purR (Pur operon repressor), Staphylococcus aureus

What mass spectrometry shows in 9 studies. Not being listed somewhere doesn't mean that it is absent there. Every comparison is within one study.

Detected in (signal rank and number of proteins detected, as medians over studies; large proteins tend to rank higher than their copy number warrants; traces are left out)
  cultured cells [no. 530 of 1400 (9 studies, middle half 500 to 620)]

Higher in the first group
  cefazolin (16 µg/mL) vs untreated — Staphylococcus aureus USA300 JE2 cultures in BHI broth — 1.6x (n=3)
  growth on bovine serum vs growth on BHI — Staphylococcus aureus JE2 (MRSA) cultures grown on agar — 1.8x (n=5)
  growth in milk vs growth on BHI — Staphylococcus aureus JE2 (MRSA) cultures grown on agar — 2.2x (n=5)

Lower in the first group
  6 h vs 3 h of growth — secreted proteins from Staphylococcus aureus USA300 LAC cultures grown in TSB — quantified only in 3 h (n=4)
  16 h vs 3 h of growth — secreted proteins from Staphylococcus aureus USA300 LAC cultures grown in TSB — 2.4x (n=4)